== TCDM_05177 (Zinc-finger protein ZPR1), Trypanosoma cruzi [V5BJH3] ==

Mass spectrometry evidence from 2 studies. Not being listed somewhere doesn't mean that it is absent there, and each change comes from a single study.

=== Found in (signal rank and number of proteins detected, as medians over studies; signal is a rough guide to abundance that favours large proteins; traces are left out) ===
- cultured cells; no. 1900 of 3400 (2 studies, 1800 to 1900)

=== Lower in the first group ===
- Trypanosoma cruzi Sylvio X10 metacyclic trypomastigotes purified from culture vs Trypanosoma cruzi Sylvio X10 epimastigotes from axenic culture; metacyclic trypomastigotes vs epimastigotes: 1.7-fold (n=4)
- Trypanosoma cruzi Sylvio X10 amastigotes purified from infected H9-C2 cardiomyocyte cultures vs Trypanosoma cruzi Sylvio X10 epimastigotes from axenic culture; amastigotes vs epimastigotes: 2.2-fold (n=4)
- Trypanosoma cruzi Sylvio X10 cell culture-derived trypomastigotes from infected H9-C2 cardiomyocyte cultures vs Trypanosoma cruzi Sylvio X10 epimastigotes from axenic culture; cell-derived trypomastigotes vs epimastigotes: 1.6-fold (n=4)